**CRK25, Cysteine-rich receptor-like protein kinase 25, Arabidopsis thaliana**

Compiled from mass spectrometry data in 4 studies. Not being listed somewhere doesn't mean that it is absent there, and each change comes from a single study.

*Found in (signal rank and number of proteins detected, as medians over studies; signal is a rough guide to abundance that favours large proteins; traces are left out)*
* root [no. 2800 of 7800 (2 studies, 1500 to 4100)]

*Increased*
* Arabidopsis thaliana plants | nitrogen starvation vs control with nitrogen, in atg7 knockout | quantified only in atg7 N starvation (n=4)

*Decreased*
* roots of 11-day-old Arabidopsis thaliana seedlings | 10 mM KNO3 vs 1 mM KNO3, in Col-0 wild type | 1.6x (n=4)
* roots of 11-day-old Arabidopsis thaliana seedlings | 10 mM KNO3 vs 1 mM KNO3, in anac mutant | 2x (n=3)
* 12-day-old Arabidopsis thaliana seedlings | snap33-1 mutant vs wild type | 6x (n=3)